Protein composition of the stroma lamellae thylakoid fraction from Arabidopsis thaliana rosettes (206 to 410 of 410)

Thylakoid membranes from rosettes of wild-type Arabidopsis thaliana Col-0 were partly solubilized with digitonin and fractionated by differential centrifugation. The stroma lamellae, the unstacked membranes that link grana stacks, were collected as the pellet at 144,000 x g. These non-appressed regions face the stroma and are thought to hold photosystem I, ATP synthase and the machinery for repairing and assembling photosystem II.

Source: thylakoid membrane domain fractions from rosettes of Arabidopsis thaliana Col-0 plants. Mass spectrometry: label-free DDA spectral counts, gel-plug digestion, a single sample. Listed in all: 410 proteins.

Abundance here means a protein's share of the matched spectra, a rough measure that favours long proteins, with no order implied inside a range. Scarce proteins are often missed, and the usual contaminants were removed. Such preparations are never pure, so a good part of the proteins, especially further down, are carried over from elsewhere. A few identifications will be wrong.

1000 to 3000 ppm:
Acetyl-coenzyme A carboxylase carboxyl transferase subunit beta, chloroplastic (accD) [P56765]
Allene oxide cyclase 1, chloroplastic (AOC1) [Q9LS03]
(thale cress) hypothetical protein (At3g12345) [A0A384KES6]
Putative ion channel POLLUX-like 1 (At5g02940) [Q8VZM7]
Uncharacterized protein At5g03900, chloroplastic (At5g03900) [Q8GW20]
(thale cress) hypothetical protein (AT9943_LOCUS16979) [A0A7G2F1J5]
(thale cress) hypothetical protein (AT9943_LOCUS9770) [A0A7G2EEM9]
ATP synthase subunit c, chloroplastic (atpH) [P56760]
RRM domain-containing protein (AXX17_At2g31980) [A0A178W0G5]
Homer protein (AXX17_At4g27900) [A0A178UWF6]
Transmembrane protein (C24_LOCUS12712) [A0A5S9XCF4]
Chloroplastic lipocalin (CHL) [Q9STS7]
31 kDa ribonucleoprotein, chloroplastic (CP31A) [Q04836]
Chaperonin 60 subunit beta 1, chloroplastic (CPN60B1) [P21240]
Protein CURVATURE THYLAKOID 1C, chloroplastic (CURT1C) [Q9M812]
Peptidyl-prolyl cis-trans isomerase CYP38, chloroplastic (CYP38) [Q9SSA5]
NADH dehydrogenase [ubiquinone] iron-sulfur protein 1, mitochondrial (EMB1467) [Q9FGI6]
FAD/NAD(P)-binding oxidoreductase family protein (F11F8_15) [Q9SF45]
AT5g02160 (FIP) [Q9FPH2]
Peptidyl-prolyl cis-trans isomerase FKBP17-2, chloroplastic (FKBP17-2) [Q9LDY5]
SOUL heme-binding family protein (HBP5) [F4K452]
Chlorophyll a-b binding protein CP29.3, chloroplastic (LHCB4.3) [Q9S7W1]
Dihydrolipoyl dehydrogenase 2, chloroplastic (LPD2) [F4JLP5]
Mitochondrial phosphate carrier protein 3, mitochondrial (MPT3) [Q9FMU6]
Magnesium transporter MRS2-11, chloroplastic (MRS2-11) [Q058N4]
8-amino-7-oxononanoate synthase (MZB10.8) [Q9SS82]
NAD(P)H-quinone oxidoreductase subunit I, chloroplastic (ndhI) [P56755]
NAD(P)H-quinone oxidoreductase subunit J, chloroplastic (ndhJ) [P56754]
Photosynthetic NDH subunit of lumenal location 2, chloroplastic (PNSL2) [Q9XI73]
Peroxiredoxin Q, chloroplastic (PRXQ) [Q9LU86]
Small ribosomal subunit protein uS13c (RPS13) [P42732]
Small ribosomal subunit protein bS16cy (RPS16-1) [O65686]
Thylakoid lumenal 17.4 kDa protein, chloroplastic (TL17) [P81760]
Translocase of chloroplast 159, chloroplastic (TOC159) [O81283]
Protein TOC75-3, chloroplastic (TOC75-3) [Q9STE8]

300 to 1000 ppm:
Elongation factor 1-alpha 1 (A1) [P0DH99]
Long-chain-fatty-acid--[acyl-carrier-protein] ligase AEE15, chloroplastic (AAE15) [Q8W471]
ADP,ATP carrier protein 1, chloroplastic (AATP1) [Q39002]
Protein ACTIVITY OF BC1 COMPLEX KINASE 7, chloroplastic (ABC1K7) [B9DGY1]
ABC transporter B family member 28 (ABCB28) [Q8LPQ6]
ABC transporter D family member 2, chloroplastic (ABCC2) [Q6NLC1]
ALBINO3-like protein 1, chloroplastic (ALB4) [Q9FYL3]
Uncharacterized protein (AN1_LOCUS15589) [A0A654FF38]
AB hydrolase-1 domain-containing protein (AN1_LOCUS4362) [A0A654EMW3]
(thale cress) hypothetical protein (AN1_LOCUS8751) [A0A654EWZ0]
Sodium-dependent phosphate transport protein 1, chloroplastic (ANTR1) [O82390]
L-ascorbate peroxidase 3 (APX3) [Q42564]
Membrane metalloprotease ARASP, chloroplastic (ARASP) [O80885]
Uncharacterized oxidoreductase At1g06690, chloroplastic (At1g06690) [Q94A68]
Uncharacterized protein At1g32220, chloroplastic (At1g32220) [Q9FVR6]
T12C22.21 protein (At1g44920) [Q9LPD7]
Small ribosomal subunit protein cS23z (At1g68590) [Q9SX22]
Uncharacterized methyltransferase At1g78140, chloroplastic (At1g78140) [Q8LBV4]
Tetratricopeptide repeat (TPR)-like superfamily protein (At1g78915) [F4IBX5]
Expressed protein (At2g17972) [Q8S8K0]
NADH dehydrogenase [ubiquinone] 1 alpha subcomplex subunit 9, mitochondrial (At2g20360) [Q9SK66]
Uncharacterized protein (At2g36885) [A0A178VR20]
Uncharacterized methyltransferase At2g41040, chloroplastic (At2g41040) [Q0WPT7]
Expressed protein (At2g44640) [O80503]
Thylakoid lumenal 15 kDa protein 1, chloroplastic (At2g44920) [O22160]
At2g46100 (At2g46100) [Q6ID84]
Heme-binding-like protein At3g10130, chloroplastic (At3g10130) [Q9SR77]
AT3G45050 protein (At3g45050) [B9DG54]
Malate dehydrogenase, chloroplastic (At3g47520) [Q9SN86]
ATP synthase subunit d, mitochondrial (At3g52300) [Q9FT52]
Thylakoid lumenal 19 kDa protein, chloroplastic (At3g63540) [P82658]
(thale cress) hypothetical protein (At4g13500) [A0A5S9XRX7]
ATP synthase subunit O, mitochondrial (At5g13450) [Q96251]
Plasma membrane fusion protein (At5g42765) [F4K329]
Large ribosomal subunit protein bL19cy (At5g47190) [Q8RXX5]
D-xylose-proton symporter-like 3, chloroplastic (At5g59250) [Q0WWW9]
Uncharacterized protein (At5g62140) [A0A654GDA3]
(thale cress) hypothetical protein (AT9943_LOCUS11343) [A0A7G2EMF1]
(thale cress) hypothetical protein (AT9943_LOCUS12050) [A0A7G2EPN7]
(thale cress) hypothetical protein (AT9943_LOCUS15162) [A0A7G2EYL9]
(thale cress) hypothetical protein (AT9943_LOCUS1560) [A0A7G2DXL7]
Aspartate aminotransferase (AT9943_LOCUS19581) [A0A7G2FAU0]
(thale cress) hypothetical protein (AT9943_LOCUS7348) [A0A7G2E814]
(thale cress) hypothetical protein (AT9943_LOCUS7823) [A0A7G2EE86]
Pyrophosphate-energized vacuolar membrane proton pump 1 (AVP1) [P31414]
Pentatricopeptide repeat (PPR) superfamily protein (AXX17_At1g57940) [A0A178WJJ1]
(thale cress) hypothetical protein (AXX17_At2g22160) [A0A178VTP7]
(thale cress) hypothetical protein (AXX17_At3g21100) [A0A178VFS6]
Alpha/beta-Hydrolases superfamily protein (AXX17_At3g36880) [A0A178VKX7]
Transmembrane protein (AXX17_At3g50660) [A0A178VDT3]
Stress regulated protein (AXX17_At5g27180) [A0A178UAB4]
Transmembrane protein (AXX17_At5g56610) [A0A178URW0]
Sodium/pyruvate cotransporter BASS2, chloroplastic (BASS2) [Q1EBV7]
Beta-D-glucopyranosyl abscisate beta-glucosidase (BGLU18) [Q9SE50]
Catalase-3 (CAT3) [Q42547]
Protein COFACTOR ASSEMBLY OF COMPLEX C SUBUNIT B CCB1, chloroplastic (CCB1) [Q9LSE4]
Protein COFACTOR ASSEMBLY OF COMPLEX C SUBUNIT B CCB2, chloroplastic (CCB2) [Q9FJ81]
Protein COFACTOR ASSEMBLY OF COMPLEX C SUBUNIT B CCB4, chloroplastic (CCB4) [Q6NQK9]
Chloroplast envelope quinone oxidoreductase homolog (CEQORH) [Q9SV68]
Magnesium-chelatase subunit ChlH, chloroplastic (CHLH) [Q9FNB0]
Alpha/beta-Hydrolases superfamily protein (CLD1) [F4KBJ3]
Chaperonin 60 subunit alpha 1, chloroplastic (CPN60A1) [P21238]
Protein CURVATURE THYLAKOID 1B, chloroplastic (CURT1B) [Q8LCA1]
Cytochrome c1 1, heme protein, mitochondrial (CYC1-1) [Q9LK29]
Peptidyl-prolyl cis-trans isomerase CYP37, chloroplastic (CYP37) [P82869]
Protein LUTEIN DEFICIENT 5, chloroplastic (CYP97A3) [Q93VK5]
Dicarboxylate transporter 2.1, chloroplastic (DIT2-1) [Q9FMF7]
Chaperone protein dnaJ A6, chloroplastic (DJA6) [Q9SJZ7]
Mitochondrial dicarboxylate/tricarboxylate transporter DTC (DTC) [Q9C5M0]
Dihydrolipoyllysine-residue acetyltransferase component 5 of pyruvate dehydrogenase complex, chloroplastic (EMB3003) [Q9C8P0]
GDSL esterase/lipase ESM1 (ESM1) [Q9LJG3]
F14L17.11 protein (F14L17.11) [Q9M9S8]
AT3g61870/F21F14_40 (F21F14.40) [Q9M277]
Protein FATTY ACID EXPORT 1, chloroplastic (FAX1) [Q93V66]
Peptidyl-prolyl cis-trans isomerase FKBP16-4, chloroplastic (FKBP16-4) [Q9SR70]
Probable inactive ATP-dependent zinc metalloprotease FTSHI 5, chloroplastic (FTSHI5) [F4J3N2]
Gamma carbonic anhydrase 2, mitochondrial (GAMMACA2) [Q9C6B3]
Glyceraldehyde-3-phosphate dehydrogenase GAPA1, chloroplastic (GAPA1) [P25856]
Glutamine synthetase, chloroplastic/mitochondrial (GLN2) [Q43127]
7-hydroxymethyl chlorophyll a reductase, chloroplastic (HCAR) [Q8GS60]
Thioredoxin-like protein HCF164, chloroplastic (HCF164) [O23166]
Glutamyl-tRNA reductase 1, chloroplastic (HEMA1) [P42804]
Translation initiation factor IF3-4, chloroplastic (IF3-4) [Q94B52]
K(+) efflux antiporter 3, chloroplastic (KEA3) [Q9M0Z3]
Photosystem I chlorophyll a/b-binding protein 5, chloroplastic (LHCA5) [Q9C639]
Photosystem I chlorophyll a/b-binding protein 6, chloroplastic (LHCA6) [Q8LCQ4]
Light-harvesting complex-like protein 3 isotype 2, chloroplastic (LIL3.2) [Q6NKS4]
Light-regulated protein 1, chloroplastic (LIR1) [Q96500]
Lipoxygenase 3, chloroplastic (LOX3) [Q9LNR3]
Protein LPA2 (LPA2) [F4KDA6]
Protein LPA3 (LPA3) [Q8H0W0]
Thiol-disulfide oxidoreductase LTO1 (LTO1) [Q8L540]
Lycopene epsilon cyclase, chloroplastic (LUT2) [Q38932]
Ribosomal RNA small subunit methyltransferase J (MAH20.10) [Q93VT6]
Multiple organellar RNA editing factor 2, chloroplastic (MORF2) [O22793]
Pentatricopeptide repeat-containing protein MRL1, chloroplastic (MRL1) [Q0WLC6]
Peptide methionine sulfoxide reductase A4, chloroplastic (MSR4) [P54150]
NADH dehydrogenase [ubiquinone] iron-sulfur protein 2 (NAD7) [P93306]
Alternative NAD(P)H-ubiquinone oxidoreductase C1, chloroplastic/mitochondrial (NDC1) [Q8GXR9]
Protein NDH-DEPENDENT CYCLIC ELECTRON FLOW 5 (NDF5) [Q9C503]
NAD(P)H-quinone oxidoreductase chain 4, chloroplastic (ndhD) [P26288]
NAD(P)H-quinone oxidoreductase subunit T, chloroplastic (ndhT) [Q9SMS0]
DUF2996 family protein (NDHV) [A8MR59]
Chlorophyll(ide) b reductase NOL, chloroplastic (NOL) [Q8LEU3]
Outer envelope pore protein 16-1, chloroplastic (OEP161) [Q9ZV24]
At3g63160 (OEP6) [Q9M1X3]
Outer envelope protein 80, chloroplastic (OEP80) [Q9C5J8]
Orf03 protein (orf03) [Q38955]
Copper-transporting ATPase PAA2, chloroplastic (PAA2) [B9DFX7]
Probable plastid-lipid-associated protein 13, chloroplastic (PAP13) [Q8S9M1]
Probable plastid-lipid-associated protein 2, chloroplastic (PAP2) [O49629]
Probable plastid-lipid-associated protein 9, chloroplastic (PAP9) [Q9M2P7]
PGR5-like protein 1B, chloroplastic (PGRL1B) [Q8GYC7]
Prohibitin-2, mitochondrial (PHB2) [Q9ZNT7]
Inorganic phosphate transporter 2-1, chloroplastic (PHT2-1) [Q38954]
Aquaporin PIP1-2 (PIP1-2) [Q06611]
Aquaporin PIP2-1 (PIP2-1) [P43286]
Aquaporin PIP2-7 (PIP2-7) [P93004]
Pyridoxal reductase, chloroplastic (PLR1) [Q56Y42]
Photosynthetic NDH subunit of subcomplex B 4, chloroplastic (PNSB4) [Q8RXS1]
Photosynthetic NDH subunit of subcomplex B 5, chloroplastic (PNSB5) [Q9FG89]
PsbP domain-containing protein 5, chloroplastic (PPD5) [P82715]
Oxygen-evolving enhancer protein 3-2, chloroplastic (PSBQ2) [Q41932]
Large ribosomal subunit protein cL37 (PSRP5) [Q9LER7]
Protochlorophyllide-dependent translocon component 52, chloroplastic (PTC52) [Q8W496]
Tetratricopeptide repeat domain-containing protein PYG7, chloroplastic (PYG7) [B9DHG0]
At1g73885 (Q8L713)
Uncharacterized protein (Q9FMR8)
Ras-related protein RABG3f (RABG3F) [Q9LS94]
Ribulose bisphosphate carboxylase small subunit 1A, chloroplastic (RBCS-1A) [P10795]
DEAD-box ATP-dependent RNA helicase 3, chloroplastic (RH3) [Q8L7S8]
Ribonuclease J (RNJ) [Q84W56]
Protein RESISTANCE TO PHYTOPHTHORA 1, chloroplastic (RPH1) [Q9ZU82]
Large ribosomal subunit protein uL13c (RPL13) [Q9SYL9]
Large ribosomal subunit protein uL16c (rpl16) [P56793]
Large ribosomal subunit protein bL17c (RPL17) [Q9M385]
Large ribosomal subunit protein uL18c (RPL18) [Q9SX68]
Large ribosomal subunit protein uL23cz/uL23cy (rpl23-A) [P61845]
Large ribosomal subunit protein bL28c (RPL28) [O22795]
Large ribosomal subunit protein bL31c (RPL31) [Q9FWS4]
Large ribosomal subunit protein eL8y (RPL7AB) [Q9LZH9]
Small ribosomal subunit protein uS10c (RPS10) [Q9LK61]
Small ribosomal subunit protein uS11c (rps11) [P56802]
Small ribosomal subunit protein uS14c (rps14) [P56804]
Small ribosomal subunit protein uS15c (rps15) [P56805]
Small ribosomal subunit protein uS17c (RPS17) [P16180]
Small ribosomal subunit protein bS18c (rps18) [P56807]
Small ribosomal subunit protein bS20c (RPS20) [Q9ASV6]
Small ribosomal subunit protein uS3z (RPS3A) [Q9SIP7]
Small ribosomal subunit protein bS6c (RPS6) [Q8VY91]
Small ribosomal subunit protein uS7cz/uS7cy (rps7-A) [P61841]
Small ribosomal subunit protein uS9c (RPS9) [Q9XJ27]
Serine hydroxymethyltransferase 1, mitochondrial (SHM1) [Q9SZJ5]
Sulfoquinovosyl transferase SQD2 (SQD2) [Q8S4F6]
Serine/threonine-protein kinase STN8, chloroplastic (STN8) [Q9LZV4]
Rhodanese-like domain-containing protein 4A, chloroplastic (STR4A) [Q56XR7]
Sec-independent protein translocase protein TATB, chloroplastic (TATB) [Q9XH75]
Thylakoid membrane protein TERC, chloroplastic (TERC) [F4JZG9]
Protein TRIGALACTOSYLDIACYLGLYCEROL 2, chloroplastic (TGD2) [Q9LTR2]
Protein TIC 20-v, chloroplastic (TIC20-V) [Q9FM67]
Protein TIC 55, chloroplastic (TIC55) [Q9SK50]
Tripeptidyl-peptidase 2 (TPP2) [F4JVN6]
Triose phosphate/phosphate translocator TPT, chloroplastic (TPT) [Q9ZSR7]
Mitochondrial outer membrane protein porin 3 (VDAC3) [Q9SMX3]
Violaxanthin de-epoxidase, chloroplastic (VDE1) [Q39249]
V-type proton ATPase catalytic subunit A (VHA-A) [O23654]
Tocopherol cyclase, chloroplastic (VTE1) [Q94FY7]
Photosystem I assembly protein Ycf3 (ycf3) [P61843]
ATP synthase protein YMF19 (YMF19) [P93303]
Zeta-carotene desaturase, chloroplastic/chromoplastic (ZDS1) [Q38893]